NCU02293, Cytochrome c oxidase subunit 6B-like protein new16, Neurospora crassa

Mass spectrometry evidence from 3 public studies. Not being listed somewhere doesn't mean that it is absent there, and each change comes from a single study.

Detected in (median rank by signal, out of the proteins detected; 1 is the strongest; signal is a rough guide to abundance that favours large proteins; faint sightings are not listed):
- conidia [no. 1400 of 3600 (1 study)]
- cultured cells [no. 1400 of 3200 (2 studies, 1300 to 1500)]
- mycelium [no. 2100 of 3600 (1 study)]